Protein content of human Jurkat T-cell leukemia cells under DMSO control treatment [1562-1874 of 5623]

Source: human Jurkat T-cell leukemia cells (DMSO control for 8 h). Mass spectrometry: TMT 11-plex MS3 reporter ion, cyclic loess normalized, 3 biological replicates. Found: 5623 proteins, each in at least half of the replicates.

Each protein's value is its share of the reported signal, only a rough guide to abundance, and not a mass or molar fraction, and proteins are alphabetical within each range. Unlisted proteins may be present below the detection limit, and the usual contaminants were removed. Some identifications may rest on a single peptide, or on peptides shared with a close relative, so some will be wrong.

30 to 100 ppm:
AAR2 (Protein AAR2 homolog); ABCC1 (Multidrug resistance-associated protein 1); ABHD14B (Putative protein-lysine deacylase ABHD14B); ACACA (Acetyl-CoA carboxylase 1); ACSL3 (Fatty acid CoA ligase Acsl3); ACYP1 (Acylphosphatase-1); ADAM10 (Disintegrin and metalloproteinase domain-containing protein 10); ADD1 (Alpha-adducin); ADK (Adenosine kinase); AFG2A (ATPase family gene 2 protein homolog A); AGFG1 (Arf-GAP domain and FG repeat-containing protein 1); AGPS (Alkyldihydroxyacetonephosphate synthase, peroxisomal); AP1B1 (AP-1 complex subunit beta-1); AP3D1 (AP-3 complex subunit delta-1); ARMT1 (Damage-control phosphatase ARMT1); ATP2A3 (Sarcoplasmic/endoplasmic reticulum calcium ATPase 3); ATP2B4 (Plasma membrane calcium-transporting ATPase 4); ATP6V0D1 (V-type proton ATPase subunit d 1); ATP6V1F (V-type proton ATPase subunit F); ATP6V1H (V-type proton ATPase subunit H).
AURKB (Aurora kinase B); BDH2 (Dehydrogenase/reductase SDR family member 6); BID (BH3-interacting domain death agonist); BLVRB (Flavin reductase (NADPH)); BMS1 (Ribosome biogenesis protein BMS1 homolog); BTF3L4 (Transcription factor BTF3 homolog 4); C19orf53 (Leydig cell tumor 10 kDa protein homolog); CC2D1A (Coiled-coil and C2 domain-containing protein 1A); CCDC47 (PAT complex subunit CCDC47); CCDC6 (Coiled-coil domain-containing protein 6); CCNA2 (Cyclin-A2); CDC123 (Translation initiation factor eIF2 assembly protein); CDC40 (Pre-mRNA-processing factor 17); CEBPZ (CCAAT/enhancer-binding protein zeta); CELF2 (CUGBP Elav-like family member 2); CENPF (Centromere protein F); CEP43 (Centrosomal protein 43); CGGBP1 (CGG triplet repeat-binding protein 1); CHAMP1 (Chromosome alignment-maintaining phosphoprotein 1); CHMP2A (Charged multivesicular body protein 2a).
CHMP4A (Charged multivesicular body protein 4a); CHMP5 (Charged multivesicular body protein 5); CLASP2 (CLIP-associating protein 2); CLIC4 (Chloride intracellular channel protein 4); COLGALT1 (Procollagen galactosyltransferase 1); COPS3 (COP9 signalosome complex subunit 3); COPS7B (COP9 signalosome complex subunit 7b); COPS8 (COP9 signalosome complex subunit 8); COPZ1 (Coatomer subunit zeta-1); CPOX (Oxygen-dependent coproporphyrinogen-III oxidase, mitochondrial); CPSF1 (Cleavage and polyadenylation specificity factor subunit 1); CPT2 (Carnitine O-palmitoyltransferase 2, mitochondrial); CRIP1 (Cysteine-rich protein 1); CROCC (Rootletin); CSNK1A1 (Casein kinase I isoform alpha); CUL2 (Cullin-2); DCAF13 (DDB1- and CUL4-associated factor 13); DCK (Deoxycytidine kinase); DCXR (L-xylulose reductase); DDX10 (Probable ATP-dependent RNA helicase DDX10).
DDX28 (Probable ATP-dependent RNA helicase DDX28); DDX50 (ATP-dependent RNA helicase DDX50); DDX51 (ATP-dependent RNA helicase DDX51); DFFA (DNA fragmentation factor subunit alpha); DHCR24 (Delta(24)-sterol reductase); DLST (Dihydrolipoyllysine-residue succinyltransferase component of 2-oxoglutarate dehydrogenase complex, mitochondrial); DNAJB11 (DnaJ homolog subfamily B member 11); DNAJC11 (DnaJ homolog subfamily C member 11); DNAJC2 (DnaJ homolog subfamily C member 2); DPF2 (Zinc finger protein ubi-d4); DRAP1 (Dr1-associated corepressor); DRG2 (Developmentally-regulated GTP-binding protein 2); DYNC1I2 (Cytoplasmic dynein 1 intermediate chain 2); EEA1 (Early endosome antigen 1); EEFSEC (Selenocysteine-specific elongation factor); EIF2D (Eukaryotic translation initiation factor 2D); ELOC (Elongin-C); ELP3 (Elongator complex protein 3); EMD (Emerin); EMG1 (Ribosomal RNA small subunit methyltransferase NEP1).
ERAP2 (Endoplasmic reticulum aminopeptidase 2); ERLIN2 (Erlin-2); EXOSC3 (Exosome complex component RRP40); FAM120A (Constitutive coactivator of PPAR-gamma-like protein 1); FAM98B (Protein FAM98B); FANCD2 (Fanconi anemia group D2 protein); GAK (Cyclin-G-associated kinase); GFUS (GDP-L-fucose synthase); GINS4 (DNA replication complex GINS protein SLD5); GLRX5 (Glutaredoxin-related protein 5, mitochondrial); GLS (Glutaminase kidney isoform, mitochondrial); GMDS (GDP-mannose 4,6 dehydratase); GNA13 (Guanine nucleotide-binding protein subunit alpha-13); GNL3L (Guanine nucleotide-binding protein-like 3-like protein); GRK2 (Beta-adrenergic receptor kinase 1); GSTM1 (Glutathione S-transferase Mu 1); GTF2E1 (General transcription factor IIE subunit 1); GTF2E2 (Transcription initiation factor IIE subunit beta); GTF2F1 (General transcription factor IIF subunit 1); H1-0 (Histone H1.0).
HABP2 (Factor VII-activating protease); HACD3 (Very-long-chain (3R)-3-hydroxyacyl-CoA dehydratase 3); HDAC2 (Histone deacetylase 2); HEXA (Beta-hexosaminidase subunit alpha); HIBCH (3-hydroxyisobutyryl-CoA hydrolase, mitochondrial); HLA-B (HLA class I histocompatibility antigen, B alpha chain); HMMR (Hyaluronan mediated motility receptor); HYPK (Huntingtin-interacting protein K); ICAM2 (Intercellular adhesion molecule 2); IFT25 (Intraflagellar transport protein 25 homolog); IGF2BP3 (Insulin-like growth factor 2 mRNA-binding protein 3); IMPA1 (Inositol monophosphatase 1); INCENP (Inner centromere protein); INTS13 (Integrator complex subunit 13); IQGAP2 (Ras GTPase-activating-like protein IQGAP2); IRF2BP2 (Interferon regulatory factor 2-binding protein 2); IST1 (IST1 homolog); ITGB2 (Integrin beta-2); ITPR2 (Inositol 1,4,5-trisphosphate-gated calcium channel ITPR2); IVD (Isovaleryl-CoA dehydrogenase, mitochondrial).
JPT1 (Jupiter microtubule associated homolog 1); KDM2A (Lysine-specific demethylase 2A); KIF14 (Kinesin-like protein KIF14); KLC1 (Kinesin light chain 1); KRR1 (KRR1 small subunit processome component homolog); LAMTOR1 (Ragulator complex protein LAMTOR1); LGALS9 (Galectin-9); LIG3 (DNA ligase 3); LSG1 (Large subunit GTPase 1 homolog); LSM3 (U6 snRNA-associated Sm-like protein LSm3); LYPLA1 (Acyl-protein thioesterase 1); MAGEA4 (Melanoma-associated antigen 4); MAGED2 (Melanoma-associated antigen D2); MAP2K1 (Dual specificity mitogen-activated protein kinase kinase 1); MAPK14 (Mitogen-activated protein kinase 14); MBD3 (Methyl-CpG-binding domain protein 3); MBNL1/MBNL2 (Muscleblind-like protein 1); MCTS1/MCTS2 (Malignant T-cell-amplified sequence 1); MED18 (Mediator of RNA polymerase II transcription subunit 18); MGMT (Methylated-DNA--protein-cysteine methyltransferase).
MPP1 (55 kDa erythrocyte membrane protein); MPST (3-mercaptopyruvate sulfurtransferase); MRPL27 (Large ribosomal subunit protein bL27m); MRPL39 (Large ribosomal subunit protein mL39); MRPS11 (Small ribosomal subunit protein uS11m); MRPS2 (Small ribosomal subunit protein uS2m); MRPS23 (Small ribosomal subunit protein mS23); MRPS27 (Small ribosomal subunit protein mS27); MRPS31 (Small ribosomal subunit protein mS31); MRPS5 (Small ribosomal subunit protein uS5m); MT-ATP6 (ATP synthase F(0) complex subunit a); MTPAP (Poly(A) RNA polymerase, mitochondrial); MTX1 (Metaxin-1); MYG1 (MYG1 exonuclease); MYO18A (Unconventional myosin-XVIIIa); NAA25 (N-alpha-acetyltransferase 25, NatB auxiliary subunit); NAGK (N-acetyl-D-glucosamine kinase); NCLN (BOS complex subunit NCLN); NDUFA6 (NADH dehydrogenase [ubiquinone] 1 alpha subcomplex subunit 6); NDUFA9 (NADH dehydrogenase [ubiquinone] 1 alpha subcomplex subunit 9, mitochondrial).
NDUFAF2 (NADH dehydrogenase [ubiquinone] 1 alpha subcomplex assembly factor 2); NDUFB10 (NADH dehydrogenase [ubiquinone] 1 beta subcomplex subunit 10); NDUFS2 (NADH dehydrogenase [ubiquinone] iron-sulfur protein 2, mitochondrial); NEK9 (Serine/threonine-protein kinase Nek9); NIF3L1 (NIF3-like protein 1); NIPSNAP1 (Protein NipSnap homolog 1); NOL11 (Nucleolar protein 11); NRAS/HRAS/KRAS (GTPase NRas); NSUN5 (28S rRNA (cytosine-C(5))-methyltransferase); NUDT1 (Oxidized purine nucleoside triphosphate hydrolase); NUP43 (Nucleoporin Nup43); NUP85 (Nuclear pore complex protein Nup85); NXF1 (Nuclear RNA export factor 1); OGFOD1 (Prolyl 3-hydroxylase OGFOD1); OPA1 (Dynamin-like GTPase OPA1, mitochondrial); OSBPL8 (Oxysterol-binding protein-related protein 8); P4HA1 (Prolyl 4-hydroxylase subunit alpha-1); PACSIN2 (Protein kinase C and casein kinase substrate in neurons protein 2); PAFAH1B2 (Platelet-activating factor acetylhydrolase IB subunit alpha2); PAIP2 (Polyadenylate-binding protein-interacting protein 2).
PALM2AKAP2 (PALM2-AKAP2 fusion protein); PARVG (Gamma-parvin); PBRM1 (Protein polybromo-1); PCID2 (PCI domain-containing protein 2); PDE12 (2',5'-phosphodiesterase 12); PDLIM1 (PDZ and LIM domain protein 1); PICALM (Phosphatidylinositol-binding clathrin assembly protein); PLRG1 (Pleiotropic regulator 1); PMPCA (Mitochondrial-processing peptidase subunit alpha); PNO1 (RNA-binding protein PNO1); POLA1 (DNA polymerase alpha catalytic subunit); POLR1A (DNA-directed RNA polymerase I subunit RPA1); POLR1C (DNA-directed RNA polymerases I and III subunit RPAC1); PPIF (Peptidyl-prolyl cis-trans isomerase F, mitochondrial); PPIL4 (Peptidyl-prolyl cis-trans isomerase-like 4); PPM1A (Protein phosphatase 1A); PPP1R10 (Serine/threonine-protein phosphatase 1 regulatory subunit 10); PPP1R12A (Protein phosphatase 1 regulatory subunit 12A); PPP2R5E (Serine/threonine-protein phosphatase 2A 56 kDa regulatory subunit epsilon isoform); PPP4R3A (Serine/threonine-protein phosphatase 4 regulatory subunit 3A).
PPP6R3 (Serine/threonine-protein phosphatase 6 regulatory subunit 3); PPT1 (Palmitoyl-protein thioesterase 1); PRKAR2A (cAMP-dependent protein kinase type II-alpha regulatory subunit); PRKRA (Interferon-inducible double-stranded RNA-dependent protein kinase activator A); PRPF38B (Pre-mRNA-splicing factor 38B); PSAP (Prosaposin); PTPN2 (Tyrosine-protein phosphatase non-receptor type 2); PTRH2 (Peptidyl-tRNA hydrolase 2, mitochondrial); RAB5B (Ras-related protein Rab-5B); RACGAP1 (Rac GTPase-activating protein 1); RAD21 (Double-strand-break repair protein rad21 homolog); RAD50 (DNA repair protein RAD50); RALA (Ras-related protein Ral-A); RANBP3 (Ran-binding protein 3); RBBP6 (E3 ubiquitin-protein ligase RBBP6); RBM22 (Pre-mRNA-splicing factor RBM22); RDH11 (Retinol dehydrogenase 11); REPS1 (RalBP1-associated Eps domain-containing protein 1); REXO2 (Oligoribonuclease, mitochondrial); RIOK1 (Serine/threonine-protein kinase RIO1).
RLIG1 (RNA ligase 1); RNASEH2C (Ribonuclease H2 subunit C); RO60 (RNA-binding protein RO60); RPA2 (Replication protein A 32 kDa subunit); RPS29 (Small ribosomal subunit protein uS14); RPS6KA3 (Ribosomal protein S6 kinase alpha-3); RRP15 (RRP15-like protein); RRS1 (Ribosome biogenesis regulatory protein homolog); RTN1 (Reticulon-1); RUFY1 (RUN and FYVE domain-containing protein 1); SAAL1 (Protein SAAL1); SAFB2 (Scaffold attachment factor B2); SAP30BP (SAP30-binding protein); SARS2 (Serine--tRNA ligase, mitochondrial); SART3 (Spliceosome associated factor 3, U4/U6 recycling protein); SCCPDH (Saccharopine dehydrogenase-like oxidoreductase); SCD (Stearoyl-CoA desaturase); SDF2L1 (Stromal cell-derived factor 2-like protein 1); SEC11A (Signal peptidase complex catalytic subunit SEC11A); SEC16A (Protein transport protein Sec16A).
SEPHS1 (Selenide, water dikinase 1); SERF2 (Small EDRK-rich factor 2); SH3BGRL3 (SH3 domain-binding glutamic acid-rich-like protein 3); SH3GLB1 (Endophilin-B1); SHMT1 (Serine hydroxymethyltransferase, cytosolic); SLC12A2 (Solute carrier family 12 member 2); SLC4A1AP (Kanadaptin); SLC7A1 (High affinity cationic amino acid transporter 1); SLIRP (SRA stem-loop-interacting RNA-binding protein, mitochondrial); SMARCD1 (SWI/SNF-related matrix-associated actin-dependent regulator of chromatin subfamily D member 1); SMARCD2 (SWI/SNF-related matrix-associated actin-dependent regulator of chromatin subfamily D member 2); SMS (Spermine synthase); SNX12 (Sorting nexin-12); SNX2 (Sorting nexin-2); SNX9 (Sorting nexin-9); SPTLC1 (Serine palmitoyltransferase 1); SSR1 (Translocon-associated protein subunit alpha); SSR4 (Translocon-associated protein subunit delta); STAMBP (STAM-binding protein); STARD9 (StAR-related lipid transfer protein 9).
STAU1 (Double-stranded RNA-binding protein Staufen homolog 1); STK39 (STE20/SPS1-related proline-alanine-rich protein kinase); STK4 (Serine/threonine-protein kinase 4); SUMO1/SUMO1P1 (Small ubiquitin-related modifier 1); SYNE1 (Nesprin-1); TACC3 (Transforming acidic coiled-coil-containing protein 3); TAX1BP1 (Tax1-binding protein 1); TBC1D5 (TBC1 domain family member 5); TERF2 (Telomeric repeat-binding factor 2); TERF2IP (Telomeric repeat-binding factor 2-interacting protein 1); TIMM50 (Mitochondrial import inner membrane translocase subunit TIM50); TMED2 (Transmembrane emp24 domain-containing protein 2); TMEM33 (Transmembrane protein 33); TNFAIP8 (Tumor necrosis factor alpha-induced protein 8); TNPO2 (Transportin-2); TOMM34 (Mitochondrial import receptor subunit TOM34); TOMM7 (Mitochondrial import receptor subunit TOM7 homolog); TOMM70 (Mitochondrial import receptor subunit TOM70); TP53BP1 (TP53-binding protein 1); TRA2A (Transformer-2 protein homolog alpha).
TRMT112 (Multifunctional methyltransferase subunit TRM112-like protein); TSFM (Elongation factor Ts, mitochondrial); TSNAX (Translin-associated protein X); TUBB3 (Tubulin beta-3 chain); TUBB4A (Tubulin beta-4A chain); TXLNG (Gamma-taxilin); TXNDC5 (Thioredoxin domain-containing protein 5); TXNDC9 (Thioredoxin domain-containing protein 9); UAP1 (UDP-N-acetylhexosamine pyrophosphorylase); UBA5 (Ubiquitin-like modifier-activating enzyme 5); UBLCP1 (Ubiquitin-like domain-containing CTD phosphatase 1); UBR7 (Putative E3 ubiquitin-protein ligase UBR7); UBXN7 (UBX domain-containing protein 7); UCHL3 (Ubiquitin carboxyl-terminal hydrolase isozyme L3); UNC13D (Protein unc-13 homolog D); UNC45A (Protein unc-45 homolog A); URB1 (Nucleolar pre-ribosomal-associated protein 1); USP10 (Ubiquitin carboxyl-terminal hydrolase 10); USP9X (Ubiquitin carboxyl-terminal hydrolase 9X); UTP11 (Probable U3 small nucleolar RNA-associated protein 11).
UTP15 (U3 small nucleolar RNA-associated protein 15 homolog); VAV1 (Proto-oncogene vav); VTA1 (Vacuolar protein sorting-associated protein VTA1 homolog); WDR43 (WD repeat-containing protein 43); WDR5 (WD repeat-containing protein 5); WDR74 (WD repeat-containing protein 74); WDR75 (WD repeat-containing protein 75); WDR77 (Methylosome protein WDR77); YTHDF2 (YTH domain-containing family protein 2); ZC3H14 (Zinc finger CCCH domain-containing protein 14); ZCCHC8 (Zinc finger CCHC domain-containing protein 8); ZNF326 (DBIRD complex subunit ZNF326); ZW10 (Centromere/kinetochore protein zw10 homolog).